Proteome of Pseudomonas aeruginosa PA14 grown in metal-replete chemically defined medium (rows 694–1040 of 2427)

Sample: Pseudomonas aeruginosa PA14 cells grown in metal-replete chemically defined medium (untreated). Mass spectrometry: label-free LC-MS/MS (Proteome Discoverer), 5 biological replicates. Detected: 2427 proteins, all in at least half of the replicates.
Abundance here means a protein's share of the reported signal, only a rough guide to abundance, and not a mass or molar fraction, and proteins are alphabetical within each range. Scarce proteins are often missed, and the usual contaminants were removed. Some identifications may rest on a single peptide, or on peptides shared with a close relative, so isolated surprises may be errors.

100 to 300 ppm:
- argH (Argininosuccinate lyase)
- aroC (Chorismate synthase)
- astE (Succinylglutamate desuccinylase)
- dsbA (Thiol:disulfide interchange protein DsbA)
- fbp (Fructose-1,6-bisphosphatase class 1)
- gshA (Glutamate--cysteine ligase)
- ihfB (Integration host factor subunit beta)
- lepA (Elongation factor 4)
- metE (5-methyltetrahydropteroyltriglutamate--homocysteine methyltransferase)
- miaB (tRNA-2-methylthio-N(6)-dimethylallyladenosine synthase)
- mnmA (tRNA-specific 2-thiouridylase MnmA)
- mnmG (tRNA uridine 5-carboxymethylaminomethyl modification enzyme MnmG)
- nrdR (Transcriptional repressor NrdR)
- PA14_00170 (potassium transporter peripheral membrane protein)
- PA14_00200 (peptide deformylase)
- PA14_01030 (Type VI secretion system tube protein Hcp)
- PA14_02260 (two-component response regulator)
- PA14_02910 (IclR family transcriptional regulator)
- PA14_03940 (polyamine transport protein PotG)
- PA14_04320 (threonine dehydratase)
- PA14_06040 (Retropepsin-like aspartic endopeptidase domain-containing protein)
- PA14_06750 (nitrite reductase)
- PA14_07260 (Methyltransferase type 11 domain-containing protein)
- PA14_07870 (ABC transporter substrate-binding protein)
- PA14_09550 (Putative 3-carboxymuconate cyclase)
- PA14_11290 (permease)
- PA14_11420 (bifunctional 3,4-dihydroxy-2-butanone 4-phosphate synthase/GTP cyclohydrolase II-like protein)
- PA14_11910 (MaoC-like domain-containing protein)
- PA14_12330 (PhoH-like protein)
- PA14_12490 (AMP nucleosidase)
- PA14_13030 (CioA, cyanide insensitive terminal oxidase)
- PA14_13110 (long-chain-fatty-acid--CoA ligase)
- PA14_13190 (PIN domain-containing protein)
- PA14_14650 (preprotein translocase subunit SecF)
- PA14_14660 (hypothetical protein)
- PA14_14700 (serine O-acetyltransferase)
- PA14_14860 (HTH cro/C1-type domain-containing protein)
- PA14_16070 (homoserine dehydrogenase)
- PA14_16430 (chemotaxis transducer)
- PA14_16840 (lipoprotein)
- PA14_17600 (Putative secreted protein)
- PA14_18160 (oxidoreductase)
- PA14_19065 (hypothetical protein)
- PA14_19110 (rhamnosyltransferase chain B)
- PA14_20700 (glycosyltransferase)
- PA14_21230 (ATP-dependent helicase HepA)
- PA14_21760 (cold acclimation protein B)
- PA14_21890 (oxidoreductase)
- PA14_21960 (Putative ABC transporter, periplasmic substrate-binding protein)
- PA14_22650 (ABC transporter)
- PA14_23470 (nucleotide sugar epimerase/dehydratase WbpM)
- PA14_23510 (excinuclease ABC subunit B)
- PA14_23990 (general secretion pathway protein E)
- PA14_24300 (DUF1329 domain-containing protein)
- PA14_24580 (HTH cro/C1-type domain-containing protein)
- PA14_25230 (transcription-repair coupling factor)
- PA14_25600 (peptidase)
- PA14_25800 (TetR family transcriptional regulator)
- PA14_26560 (outer membrane protein)
- PA14_27180 (hypothetical protein)
- PA14_28050 (chemotaxis transducer)
- PA14_28830 (ATP-binding protein)
- PA14_29560 (Uncharacterized protein)
- PA14_30110 (adenylosuccinate lyase)
- PA14_30620 (AraC family transcriptional regulator)
- PA14_33280 (peptide synthase)
- PA14_33480 (L-sorbosone dehydrogenase)
- PA14_33610 (peptide synthase)
- PA14_35810 (Phage Gp37/Gp68 family protein)
- PA14_41130 (ABC transporter substrate-binding protein NppA2)
- PA14_41240 (ATP-dependent Clp protease proteolytic subunit)
- PA14_41710 (Putative membrain protein)
- PA14_43280 (selenophosphate synthetase)
- PA14_44420 (ferredoxin)
- PA14_44780 (transcriptional regulator)
- PA14_45280 (cytochrome c-type biogenesis protein)
- PA14_45630 (flagellar biosynthesis sigma factor)
- PA14_49180 (two-component response regulator PhoP)
- PA14_49800 (oxidoreductase)
- PA14_51530
- PA14_51810 (Probable transcriptional regulatory protein PA14_51810)
- PA14_52140 (hypothetical protein)
- PA14_52370 (Bacterial virulence domain-containing protein)
- PA14_52690 (arginine/ornithine succinyltransferase AII subunit)
- PA14_52800 (acetyl-CoA synthetase)
- PA14_54480 (Folate-binding protein)
- PA14_54630 (acyl-CoA dehydrogenase)
- PA14_55810 (two-component response regulator)
- PA14_56010 (chemotactic transducer PctB)
- PA14_56680 (ferrous iron transport protein B)
- PA14_57110 (Small-conductance mechanosensitive channel)
- PA14_57390 (UDP-N-acetylmuramoylalanyl-D-glutamyl-2,6- diaminopimelate--D-alanyl-D-alanine ligase)
- PA14_57890 (hypothetical protein)
- PA14_57950 (Ribosome hibernation promoting factor)
- PA14_57970 (Nucleotide-binding protein PA14_57970)
- PA14_58030 (fumarate hydratase)
- PA14_58250 (Putative membrane protein)
- PA14_58750 (type 4 fimbrial biogenesis protein PilB)
- PA14_60260 (two-component response regulator PilR)
- PA14_60470 (octaprenyl-diphosphate synthase)
- PA14_60890 (serine hydroxymethyltransferase)
- PA14_60920 (Putative cobalamin synthesis protein/P47K family protein)
- PA14_61850 (TonB-dependent receptor)
- PA14_61990 (Chromosome partitioning protein ParA)
- PA14_62400 (aminotransferase)
- PA14_62560 (poly(A) polymerase)
- PA14_62630 (acetyl-CoA synthetase)
- PA14_63170 (transcriptional regulator)
- PA14_63250 (acetyl-CoA acetyltransferase)
- PA14_63340 (lipoprotein)
- PA14_63990 (arginine decarboxylase)
- PA14_64460 (hypothetical protein)
- PA14_64930 (Putative ADP-ribose pyrophosphatase)
- PA14_65300 (GTP-binding protein)
- PA14_65520 (Molecular chaperone)
- PA14_65590 (ABC-type transport auxiliary lipoprotein component domain-containing protein)
- PA14_66000 (Putative oxidoreductase)
- PA14_66440 (O-acetylhomoserine aminocarboxypropyltransferase)
- PA14_66670 (penicillin-binding protein 1A)
- PA14_67270 (ABC transporter ATP-binding protein)
- PA14_67460 (lipoprotein)
- PA14_67510 (esterase EstA)
- PA14_68070 (periplasmic binding protein)
- PA14_68380 (ADP-ribose diphosphatase NudE)
- PA14_68700 (osmolarity response regulator)
- PA14_68820 (secretion pathway ATPase)
- PA14_68850 (glycine dehydrogenase)
- PA14_68870 (glycine cleavage system aminomethyltransferase T)
- PA14_69630 (nucleoside diphosphate kinase regulator)
- PA14_69670 (diaminopimelate decarboxylase)
- PA14_69850 (choline transporter)
- PA14_70480 (Putative endoribonuclease L-PSP)
- PA14_70560 (LysR family transcriptional regulator)
- PA14_70620 (rubredoxin reductase)
- PA14_71570 (Putative glucose-6-phosphate 1-epimerase)
- PA14_71650 (aspartate ammonia-lyase)
- PA14_71990 (GDP-mannose 4,6-dehydratase)
- PA14_72840 (short-chain dehydrogenase)
- pgi (Glucose-6-phosphate isomerase)
- pheS (Phenylalanine--tRNA ligase alpha subunit)
- pilY1 (Type IV pilus biogenesis factor PilY1)
- rbfA (Ribosome-binding factor A)
- rlmE (Ribosomal RNA large subunit methyltransferase E)
- rlmN (Dual-specificity RNA methyltransferase RlmN)
- rph (Ribonuclease PH)
- rpmJ1 (Large ribosomal subunit protein bL36A)
- rsmH (Ribosomal RNA small subunit methyltransferase H)
- tatA (Sec-independent protein translocase protein TatA)
- thiG (Thiazole synthase)
- truB (tRNA pseudouridine synthase B)
- ttcA (tRNA-cytidine(32) 2-sulfurtransferase)
- upp (Uracil phosphoribosyltransferase)

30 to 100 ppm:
- ackA (Acetate kinase)
- apeB (Probable M18 family aminopeptidase 2)
- argC (N-acetyl-gamma-glutamyl-phosphate reductase)
- atpC (ATP synthase epsilon chain)
- csrA (Translational regulator CsrA)
- dppA3 (Di/tripeptide-binding protein 3)
- fimV (Motility hub protein FimV)
- gpFI (Putative prophage major tail sheath protein)
- hemE (Uroporphyrinogen decarboxylase)
- kdsB (3-deoxy-manno-octulosonate cytidylyltransferase)
- lasA (Protease LasA)
- lolB (Outer-membrane lipoprotein LolB)
- lpxB (Lipid-A-disaccharide synthase)
- lpxD (UDP-3-O-acylglucosamine N-acyltransferase)
- mnmE (tRNA modification GTPase MnmE)
- mtnD (Acireductone dioxygenase)
- mutL (DNA mismatch repair protein MutL)
- mutM (Formamidopyrimidine-DNA glycosylase)
- mutS (DNA mismatch repair protein MutS)
- nagZ (Beta-hexosaminidase)
- nuoB (NADH-quinone oxidoreductase subunit B)
- PA14_01940 (RND efflux membrane fusion protein)
- PA14_01970 (RND efflux transporter)
- PA14_02020 (outer membrane porin)
- PA14_02250 (two-component sensor)
- PA14_02450 (NAD(P) transhydrogenase subunit alpha part 1)
- PA14_03360 (DUF3944 domain-containing protein)
- PA14_03700 (sulfate-binding protein)
- PA14_03880 (glutamine synthetase)
- PA14_03930 (polyamine transport protein)
- PA14_04650 (protease PfpI)
- PA14_04900 (signal recognition particle receptor FtsY)
- PA14_04910 (cell division ATP-binding protein FtsE)
- PA14_05180 (twitching motility protein PilT)
- PA14_05190 (twitching motility protein PilU)
- PA14_05460 (adenosylmethionine-8-amino-7-oxononanoate aminotransferase)
- PA14_05580 (Nucleotide-diphospho-sugar transferase)
- PA14_07940 (anthranilate synthase component I)
- PA14_08460 (Putative 2-nitropropane dioxygenase)
- PA14_09050 (preprotein translocase subunit SecY)
- PA14_09600 (D-alanine--D-alanine ligase)
- PA14_09940 (protease)
- PA14_10040 (amidase)
- PA14_10500 (cbb3-type cytochrome c oxidase subunit I)
- PA14_11750 (acetyltransferase)
- PA14_12300 (Magnesium and cobalt efflux protein CorC)
- PA14_13130 (DUF1302 domain-containing protein)
- PA14_14710 (Rrf2 family protein)
- PA14_14900 (Ancillary SecYEG translocon subunit)
- PA14_14940 (aminotransferase)
- PA14_14960 (hypothetical protein)
- PA14_15100 (Putative peptidase)
- PA14_15580 (Type II restriction enzyme, methylase subunit)
- PA14_15610 (Protein CR006 P-loop domain-containing protein)
- PA14_15670 (metallo-oxidoreductase)
- PA14_16150 (Putative phage shock protein)
- PA14_16580 (Flavohemoglobin expression-modulating QEGLA motif protein)
- PA14_17250 (amino acid permease)
- PA14_17550 (AMP nucleosidase)
- PA14_18120 (methylmalonate-semialdehyde dehydrogenase)
- PA14_18670 (bacterioferritin)
- PA14_18750 (lactoylglutathione lyase)
- PA14_18870 (Leucyl-tRNA synthetase)
- PA14_19100 (rhamnosyltransferase chain A)
- PA14_19290 (ATP-dependent RNA helicase)
- PA14_19730 (oxidoreductase)
- PA14_20760 (chemotaxis protein methyltransferase)
- PA14_21310 (hypothetical protein)
- PA14_21830 (DUF1232 domain-containing protein)
- PA14_21900 (HAD-superfamily hydrolase)
- PA14_23280 (chorismate mutase)
- PA14_24020 (general secretion pathway protein G)
- PA14_24610 (hydrolytic enzyme)
- PA14_24900 (molybdopterin biosynthetic protein B2)
- PA14_25020 (ABC transporter ATP-binding protein)
- PA14_25320 (Na(+)-translocating NADH-quinone reductase subunit C)
- PA14_26350 (Putative metallo-beta-lactamase family protein)
- PA14_26550 (lipoprotein)
- PA14_27560 (Putative ATPase)
- PA14_27755 (glutathione S-transferase)
- PA14_27920 (hypothetical protein)
- PA14_28280 (PhzF family phenazine biosynthesis protein)
- PA14_28730 (transcriptional regulator)
- PA14_29860 (NADH dehydrogenase subunit M)
- PA14_30290 (cell division protein FtsK)
- PA14_30320 (recombination factor protein RarA)
- PA14_30570 (periplasmic spermidine/putrescine-binding protein)
- PA14_30820 (methyl-accepting chemotaxis transducer)
- PA14_31500 (AMP-binding protein)
- PA14_31840 (Putative protease)
- PA14_31850 (Putative protease)
- PA14_32840 (RHS repeat protein)
- PA14_35790 (homospermidine synthase)
- PA14_36270 (dehydrogenase)
- PA14_36290 (hypothetical protein)
- PA14_36580 (glycosyl hydrolase)
- PA14_36605 (maltooligosyl trehalose synthase)
- PA14_36620 (DUF2934 domain-containing protein)
- PA14_36710 (glycogen branching protein)
- PA14_36740 (hypothetical protein)
- PA14_36840 (glycogen phosphorylase)
- PA14_37610 (kynureninase)
- PA14_38470 (gamma-carboxygeranoyl-CoA hydratase)
- PA14_39970 (phenazine biosynthesis protein)
- PA14_41020 (Orn/Arg/Lys decarboxylase)
- PA14_41170 (NADH-dependent enoyl-ACP reductase)
- PA14_41190 (peptidyl-prolyl cis-trans isomerase D)
- PA14_41680 (Putative phosphoenolpyruvate synthase regulatory protein)
- PA14_41690 (Retropepsin-like aspartic endopeptidase domain-containing protein)
- PA14_42080 (3-hydroxyacyl-CoA dehydrogenase)
- PA14_42670 (Putative membrane protein)
- PA14_43290 (lipoprotein)
- PA14_44380 (cbb3-type cytochrome c oxidase subunit II)
- PA14_45800 (flagellar motor switch protein FliM)
- PA14_46920 (ABC transporter permease)
- PA14_47800 (tonB-dependent receptor)
- PA14_48100 (alkaline protease secretion protein AprE)
- PA14_48760 (hydrolase)
- PA14_48860 (DNA-3-methyladenine glycosylase I)
- PA14_49870 (peptide deformylase)
- PA14_50300 (Uncharacterized protein)
- PA14_50550 (leucine/isoleucine/valine transporter ATP-binding subunit)
- PA14_50560 (branched-chain amino acid transport protein BraG)
- PA14_50570 (Tetratricopeptide repeat protein)
- PA14_50980 (penicillin amidase)
- PA14_51290 (bacterioferritin comigratory protein)
- PA14_51730 (TolA protein)
- PA14_51740 (TolR protein)
- PA14_51840 (cold-shock protein)
- PA14_52210 (cysteine synthase B)
- PA14_53300 (alkyl hydroperoxide reductase)
- PA14_53430 (peptidyl-prolyl cis-trans isomerase SlyD)
- PA14_55960 (chemotactic transducer PctC)
- PA14_56060 (formyltetrahydrofolate deformylase)
- PA14_56730 (Saccharopine dehydrogenase NADP binding domain-containing protein)
- PA14_56850 (lipoprotein)
- PA14_57030 (FxsA protein)
- PA14_57060 (Peptide chain release factor RF-3)
- PA14_57190 (hypothetical protein)
- PA14_57410 (UDP-N-acetylmuramoylalanyl-D-glutamate--2, 6-diaminopimelate ligase)
- PA14_57530 (stringent starvation protein A)
- PA14_57540 (cytochrome c1)
- PA14_57850 (Mce/MlaD domain-containing protein)
- PA14_58100 (cytoplasmic axial filament protein)
- PA14_58870 (NADH dehydrogenase)
- PA14_60410 (CreA protein)
- PA14_60700 (cytochrome c551 peroxidase)
- PA14_61060 (oxidoreductase)
- PA14_61460 (hypoxanthine-guanine phosphoribosyltransferase)
- PA14_61530 (pili assembly chaperone)
- PA14_61590 (Putative sugar nucleotide epimerase)
- PA14_62020 (paraquat-inducible protein B-like protein)
- PA14_62150 (acetolactate synthase 3 regulatory subunit)
- PA14_62200 (penicillin-binding protein 1B)
- PA14_62300 (hypothetical protein)
- PA14_63030 (outer membrane lipoprotein OmlA precursor)
- PA14_64390 (urease subunit alpha)
- PA14_64840 (short-chain dehydrogenase)
- PA14_65130 (replicative DNA helicase)
- PA14_65540 (hypothetical protein)
- PA14_65570 (Histidine kinase)
- PA14_65710 (adenosine diphosphate sugar pyrophosphatase)
- PA14_65720 (lipoprotein)
- PA14_66270 (bifunctional glutamine-synthetase adenylyltransferase/deadenyltransferase)
- PA14_66650 (type 4 fimbrial biogenesis protein PilN)
- PA14_67500 (lactoylglutathione lyase)
- PA14_67750 (rhodanese-like domain-containing protein)
- PA14_68230 (two-component sensor)
- PA14_68250 (two-component response regulator)
- PA14_68630 (heat shock protein)
- PA14_68940 (Uncharacterized protein)
- PA14_68955 (2-octaprenyl-3-methyl-6-methoxy-1,4-benzoquinol hydroxylase)
- PA14_69340 (ABC transporter ATP-binding protein)
- PA14_69430 (hypothetical protein)
- PA14_69980 (transcriptional regulator)
- PA14_70550 (Putative epimerase)
- PA14_72020 (Glycosyltransferase)
- PA14_72260 (Putative acetyltransferase)
- PA14_72640 (TonB-dependent receptor)
- PA14_72970 (TonB protein)
- panB2 (3-methyl-2-oxobutanoate hydroxymethyltransferase 2)
- psd (Phosphatidylserine decarboxylase proenzyme)
- pstS (Phosphate-binding protein PstS)
- purM (Phosphoribosylformylglycinamidine cyclo-ligase)
- pyrD (Dihydroorotate dehydrogenase (quinone))
- pyrE (Orotate phosphoribosyltransferase)
- rpoN (RNA polymerase sigma-54 factor)
- rpoZ (DNA-directed RNA polymerase subunit omega)
- tam (Trans-aconitate 2-methyltransferase)
- tpiA (Triosephosphate isomerase)
- trmJ (tRNA (cytidine/uridine/adenosine-2'-O-)-methyltransferase TrmJ)
- truD (tRNA pseudouridine synthase D)
- ubiB (Probable protein kinase UbiB)
- ubiD (3-octaprenyl-4-hydroxybenzoate carboxy-lyase)
- xpt (Xanthine phosphoribosyltransferase)